Syntaxin-19 (STX19) in Homo sapiens

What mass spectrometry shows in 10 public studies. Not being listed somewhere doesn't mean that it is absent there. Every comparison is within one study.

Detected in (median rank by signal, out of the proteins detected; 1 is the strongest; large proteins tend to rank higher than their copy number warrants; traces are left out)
* liver metastasis | no. 2100 of 7000 (1 study)
* H441 cells | no. 3900 of 7600 (1 study)
* LGG275 astrocytoma cells | no. 3700 of 5300 (1 study)
* EBC-1 cells | no. 4600 of 7100 (1 study)
* colorectal tumor | no. 6600 of 10000 (1 study)

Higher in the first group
* term vs second trimester gestation [extracellular vesicles isolated from human amniotic fluid]: 4.9x (n=6)
* Alzheimer's disease vs age-matched controls [angular gyrus of human brain, sarkosyl-insoluble fraction]: 3.4x (n=44)
* compound T (48 h) vs DMSO [human LNCaP cells]: 1.6x (n=3)
* 500 nM brequinar (7 days) vs DMSO [human PaTu-8902 pancreatic cancer cells]: 1.6x (n=3)
* 5 uM brequinar (7 days) vs DMSO [human PaTu-8902 pancreatic cancer cells]: 1.4x (n=3)
* DON vs untreated [human U1 promonocytic cells latently infected with HIV-1]: 2.2x (n=3)
* DON plus prostratin vs untreated [human U1 promonocytic cells latently infected with HIV-1]: 3.2x (n=3)